**EFR3A Protein EFR3 homolog A in Homo sapiens (entries 1 to 215 of 431)**

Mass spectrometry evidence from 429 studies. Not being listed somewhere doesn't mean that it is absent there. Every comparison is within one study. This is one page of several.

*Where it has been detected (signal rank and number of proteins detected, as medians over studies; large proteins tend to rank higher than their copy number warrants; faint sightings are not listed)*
  bronchial epithelial cells; #360 of 3700 (1 study)
  PEO1 cells; #470 of 6300 (1 study)
  OV231 cells; #890 of 7200 (1 study)
  femoral artery; #790 of 3600 (1 study)
  mesangial cells; #1100 of 6800 (1 study)
  vertebra bone marrow; #1300 of 5400 (1 study)
  placental villi; #1000 of 3200 (1 study)
  OV81.2 cells; #1500 of 7200 (1 study)
  placental villi (Homo sapiens with Zika virus); #1100 of 3200 (1 study)
  pelvis; #1400 of 5400 (1 study)
  synovial membrane; #1600 of 7000 (1 study)
  skull bone marrow; #1300 of 4300 (1 study)
  kidney tubules; #1500 of 5000 (1 study)
  valve interstitial cells; #1900 of 7600 (1 study)
  fibroblasts (Homo sapiens with Human betaherpesvirus 5); #1800 of 6900 (1 study)
  right atrial appendage; #1400 of 3900 (1 study)
  N/TERT-1 keratinocytes; #1900 of 6900 (1 study)
  iPSC-derived retinal pigment epithelium; #2000 of 7600 (1 study)
  HBLAK cells; #1200 of 2400 (1 study)
  occipital artery; #1500 of 4200 (1 study)
  kidney cortex; #1900 of 6200 (1 study)
  sperm; #1700 of 4500 (6 studies, 1100 to 2400)
  temporal artery; #1600 of 4200 (1 study)
  prefrontal cortex; #2400 of 8500 (1 study)
  pelvis bone marrow; #1900 of 5500 (1 study)
  HFFF2 cells; #2200 of 6700 (1 study)
  NALM-6 cells; #2500 of 8100 (1 study)
  lung microvascular endothelial cells; #1900 of 4600 (1 study)
  kidney tubulointerstitium; #2300 of 6800 (1 study)
  cultured adipocytes; #2200 of 6000 (1 study)
  ARPE-19 cells; #2500 of 8300 (1 study)
  blood platelets; #1600 of 3200 (3 studies, 1000 to 2400)
  vertebra; #2200 of 5700 (1 study)
  proximal tubular epithelial cells; #2300 of 6400 (1 study)
  thoracic aorta; #2500 of 6800 (1 study)
  MV4-11 cells; #2700 of 8100 (2 studies, 1400 to 4000)
  SU.86.86 cells; #2700 of 7900 (1 study)
  fibroblasts (Homo sapiens with Murine respirovirus); #2600 of 7300 (1 study)
  TEX cells; #2500 of 6800 (1 study)
  synovial fibroblasts; #2400 of 6000 (1 study)
  SW1710 cells; #1600 of 2500 (1 study)
  JJN-3 cells; #2900 of 8400 (1 study)
  platelets; #1900 of 3500 (4 studies, 640 to 2300)
  testis; #2400 of 5700 (1 study)
  dermal fibroblasts; #2400 of 5800 (5 studies, 1800 to 3400)
  VM-Cub-1 cells; #1600 of 2400 (1 study)
  OCI-Ly1 cells; #2800 of 7900 (1 study)
  KYSE-270 cells; #2900 of 8300 (1 study)
  skin fibroblasts; #2700 of 6700 (2 studies, 2400 to 3000)
  iPSC-derived microglia; #2700 of 6700 (2 studies, 2500 to 2900)
  SaOS-2 cells; #2400 of 5400 (2 studies, 2000 to 2900)
  MEL202 R625G-DEG cells; #2900 of 7900 (1 study)
  OVCAR-3 cells; #3100 of 8700 (2 studies, 1200 to 5000)
  fibroblasts; #2800 of 7000 (4 studies, 1600 to 3800)
  blood; #2000 of 3400 (1 study)
  MM.1S cells; #2800 of 6800 (3 studies, 2200 to 2800)
  3D bone model; #2000 of 3300 (1 study)
  HFFF-TERT fibroblasts (Homo sapiens with Vaccinia virus); #2900 of 6900 (2 studies, 2500 to 3200)
  Calu-3 cells (Homo sapiens with Severe acute respiratory syndrome coronavirus 2); #3000 of 7400 (4 studies, 2700 to 5100)
  kidney; #2300 of 4500 (3 studies, 1500 to 3100)
  A1847 cells; #2300 of 4400 (1 study)
  craniopharyngioma; #2500 of 5300 (1 study)
  DKFZ-BT66 cells; #2700 of 5700 (1 study)
  exocrine pancreas; #2900 of 6700 (1 study)
  BT-20 cells; #3200 of 8100 (1 study)
  RC-K8 cells; #3100 of 7800 (1 study)
  pluripotent stem cells; #2700 of 5600 (1 study)
  CA1 region of hippocampus; #2600 of 5300 (1 study)
  endometrium; #2200 of 4000 (1 study)
  astrocytes; #2700 of 5600 (1 study)
  cerebellum; #2200 of 3700 (2 studies, 1900 to 2500)
  organotypic epidermis; #2900 of 6700 (1 study)
  astrocytes (Homo sapiens with Human immunodeficiency virus 1 with Severe acute respiratory syndrome coronavirus 2); #2700 of 5600 (1 study)
  gingival fibroblasts (Homo sapiens with Human alphaherpesvirus 1); #2600 of 5200 (1 study)
  RCC4 cells; #2900 of 6300 (1 study)
  melanoma; #3100 of 7300 (1 study)
  bone marrow mesenchymal stromal cells; #2500 of 4800 (2 studies, 2200 to 2900)
  HFFF-TERT fibroblasts; #3000 of 6900 (2 studies, 2800 to 3200)
  kidney tubular epithelial cells; #3500 of 9200 (1 study)
  THP-1 macrophages (Homo sapiens with Vaccinia virus); #3100 of 7200 (1 study)
  iPSC-derived macrophages; #3100 of 7200 (2 studies, 2600 to 3600)
  occipital cortex; #2300 of 3800 (1 study)
  NCI-H660 cells; #3600 of 9500 (1 study)
  trophoblast stem cells; #2500 of 4400 (1 study)
  astrocytes (Homo sapiens with Severe acute respiratory syndrome coronavirus 2); #2800 of 5600 (1 study)
  white matter; #3100 of 6900 (1 study)
  Caco-2 cells (Homo sapiens with Severe acute respiratory syndrome coronavirus 2); #3200 of 7400 (1 study)
  NCI-H1568 cells; #3200 of 7200 (1 study)
  peripheral blood mononuclear cells; #3000 of 6100 (4 studies, 2600 to 4200)
  Caco-2 cells; #3200 of 7400 (1 study)
  bile duct; #2600 of 4600 (1 study)
  endothelial colony forming cells; #3500 of 8300 (1 study)
  carotid atherosclerotic plaque; #2500 of 4400 (1 study)
  liver spheroids; #3000 of 5900 (1 study)
  pancreatic islets; #3200 of 6900 (1 study)
  placenta barrier model; #3200 of 7000 (1 study)
  HFFF-TERT fibroblasts (Homo sapiens with human cytomegalovirus); #2900 of 5800 (1 study)
  cancer-associated fibroblasts; #3200 of 6700 (2 studies, 3000 to 3300)
  intermediate monocytes; #2500 of 4100 (1 study)
  skin-derived mast cells; #2500 of 4100 (1 study)
  liver sinusoidal endothelial cells; #3200 of 6800 (1 study)
  THP-1 macrophages; #3300 of 7100 (1 study)
  TIG-3 cells; #3200 of 6700 (1 study)
  CD4+ T cells; #3500 of 7700 (2 studies, 2700 to 4300)
  pheochromocytoma cells; #2400 of 3600 (1 study)
  NCI-H929 cells; #3700 of 8500 (1 study)
  MDA-MB-231-LM2 cells; #3000 of 5600 (1 study)
  skull; #2900 of 5100 (1 study)
  intestinal epithelial cell monolayers; #3000 of 5500 (1 study)
  U251 cells; #3300 of 6600 (2 studies, 3000 to 3500)
  HFFF2 cells (Homo sapiens with Human betaherpesvirus 5); #3300 of 6800 (1 study)
  cervical squamous cell carcinoma cells; #3200 of 6300 (1 study)
  pleura; #3000 of 5500 (1 study)
  coronary artery smooth muscle cells; #2500 of 3800 (1 study)
  MCF10A cells; #3400 of 6800 (4 studies, 2700 to 4200)
  Hs 578T cells; #3100 of 5800 (1 study)
  HFFF-TERT fibroblasts (Homo sapiens with Human betaherpesvirus 5); #3600 of 7800 (1 study)
  iPSC-derived cardioids; #2800 of 4600 (1 study)
  MDA-MB-231 cells; #3500 of 7100 (8 studies, middle half 3200 to 4100)
  GAMG cells; #3400 of 6600 (1 study)
  memory T cells; #3100 of 5500 (1 study)
  retinal pigment epithelium; #3500 of 7100 (1 study)
  temporal cortex; #2900 of 4800 (2 studies, 2600 to 3300)
  blood neutrophils; #2800 of 4400 (4 studies, 1800 to 3100)
  parietal cortex; #2600 of 3700 (1 study)
  MelJuSo cells; #3400 of 6700 (1 study)
  prostate; #2900 of 4700 (2 studies, 1300 to 4500)
  jejunal enterocytes; #3300 of 6200 (1 study)
  hepatic stellate cells; #3400 of 6400 (1 study)
  cholangiocytes; #3700 of 7500 (1 study)
  adrenal gland; #3600 of 6900 (2 studies, 2700 to 4400)
  SiHa cells (Homo sapiens with Human papillomavirus type 16); #2700 of 3900 (1 study)
  liver; #3100 of 5100 (10 studies, middle half 2900 to 3300)
  skin; #3100 of 5200 (3 studies, 2200 to 3200)
  MOLM-13 cells; #3500 of 6600 (2 studies, 2600 to 4400)
  monocyte-derived macrophages; #3300 of 5800 (4 studies, 2600 to 4100)
  K562 cells; #3600 of 6600 (10 studies, middle half 2800 to 4100)
  T cells; #3100 of 5100 (3 studies, 1500 to 3300)
  nasal mucosa; #2800 of 4000 (1 study)
  pancreatic tumor; #4000 of 8200 (2 studies, 2700 to 5300)
  iPSC-derived cardiomyocytes; #4600 of 11000 (1 study)
  osteoblasts; #3700 of 7100 (1 study)
  IMR-90 cells; #3800 of 7500 (1 study)
  BT-474 cells; #3900 of 7700 (2 studies, 2900 to 4900)
  1321N1 cells; #4600 of 11000 (1 study)
  midbrain organoids; #3500 of 6300 (1 study)
  hepatocytes; #3200 of 5200 (2 studies, 2900 to 3600)
  D283 Med cells; #4400 of 9600 (1 study)
  skin organoid epidermis; #3800 of 7100 (1 study)
  granulosa cells; #3400 of 5700 (1 study)
  CaOV3 cells; #3200 of 5000 (1 study)
  HUVEC-CS cells; #3500 of 5900 (1 study)
  lung; #3900 of 7300 (4 studies, 1500 to 5200)
  HCT116 cells; #3800 of 7200 (11 studies, middle half 2900 to 4500)
  A-498 cells; #3900 of 7400 (1 study)
  HT-1080 cells; #4200 of 8500 (2 studies, 3900 to 4600)
  brain microvascular endothelial cells; #3700 of 6500 (2 studies, 3600 to 3800)
  lung tumor; #3500 of 5900 (2 studies, 3300 to 3700)
  SK-OV-3 cells; #3200 of 4900 (1 study)
  myocardium; #3600 of 6000 (1 study)
  mesenchymal stem cells; #3900 of 7200 (2 studies, 3000 to 4800)
  Huh7 cells (Homo sapiens with MERS coronavirus); #3800 of 6900 (1 study)
  cancer cell lines; #3800 of 6600 (1 study)
  MEG-01 cells; #4000 of 7300 (2 studies, 3900 to 4000)
  T47D cells; #3500 of 5600 (1 study)
  A549 cells (Homo sapiens with Human adenovirus C serotype 5); #3500 of 5600 (1 study)
  Calu-3 cells; #4000 of 7400 (2 studies, 3000 to 5100)
  A549-hACE2 cells (Homo sapiens with Severe acute respiratory syndrome coronavirus 2); #3800 of 6700 (1 study)
  A549-hACE2 cells; #3800 of 6700 (1 study)
  primary hepatocytes; #3400 of 5400 (2 studies, 3100 to 3800)
  NCI-H2030 cells; #3700 of 6200 (1 study)
  hippocampus; #3300 of 5000 (2 studies, 3300 to 3400)
  lentoid bodies; #4400 of 8700 (1 study)
  KBM-7 cells; #4100 of 7500 (1 study)
  MOLT-4 cells; #3700 of 6100 (1 study)
  peripheral blood leukemia cells; #3600 of 5600 (3 studies, 3300 to 3600)
  ML-2 cells; #3600 of 5800 (1 study)
  U2OS cells; #4000 of 7000 (8 studies, middle half 3500 to 4500)
  pericytes; #3900 of 6500 (1 study)
  pancreatic stroma; #3500 of 5300 (1 study)
  bone marrow mesenchymal stem cells; #4000 of 7100 (1 study)
  SKOV3-IP1 cells; #3800 of 6300 (1 study)
  microglia; #4100 of 7200 (1 study)
  HAP1 cells; #4100 of 7100 (5 studies, 4000 to 5800)
  umbilical vein endothelial cells; #3700 of 5900 (2 studies, 3300 to 4200)
  induced pluripotent stem cells; #4200 of 7500 (2 studies, 3900 to 4500)
  naive T cells; #3600 of 5400 (1 study)
  A431 cells; #4300 of 8000 (2 studies, 3500 to 5200)
  HepG2 cells; #4300 of 7800 (11 studies, middle half 2700 to 4500)
  KG-1a cells; #3800 of 6000 (1 study)
  pericytes (Homo sapiens with Severe acute respiratory syndrome coronavirus 2); #4000 of 6500 (1 study)
  BJ-5ta cells; #3900 of 6400 (1 study)
  CD8+ CAR-T cells; #3900 of 6400 (1 study)
  LS180 cells; #5100 of 11000 (1 study)
  THP-1 cells; #3800 of 6100 (4 studies, 2600 to 4000)
  Flp-In T-REx 293 cells; #4500 of 8300 (1 study)
  colorectal tumor; #4900 of 10000 (1 study)
  pancreas; #3900 of 6200 (3 studies, 2500 to 3900)
  brain; #3900 of 6300 (1 study)
  cerebral organoids; #3600 of 5400 (1 study)
  peripheral blood AML blasts; #3700 of 5500 (1 study)
  RKO cells; #4100 of 7000 (1 study)
  DKFZ-BT40 cells; #3700 of 5600 (1 study)
  HT-29 cells; #4500 of 8300 (4 studies, 3400 to 5000)
  MIA PaCa-2 cells; #4400 of 7800 (2 studies, 4100 to 4700)
  heart left ventricle; #4100 of 6800 (2 studies, 3700 to 4500)
  enteroids; #4000 of 6300 (1 study)
  pericytes (Homo sapiens with Human immunodeficiency virus 1 with Severe acute respiratory syndrome coronavirus 2); #4000 of 6500 (1 study)
  cerebral cortex; #3800 of 5600 (3 studies, 2400 to 4000)
  HUVEC; #4400 of 7500 (4 studies, 3800 to 5400)
  colorectal cancer organoids; #4000 of 6400 (1 study)
  hTERT RPE-1 cells; #4500 of 7800 (2 studies, 3200 to 5900)
  A549 cells (Homo sapiens with Influenza A virus); #4800 of 8800 (2 studies, 3900 to 5700)
  Panc 10.05 cells; #3800 of 5500 (1 study)
  foreskin fibroblasts; #4400 of 7200 (1 study)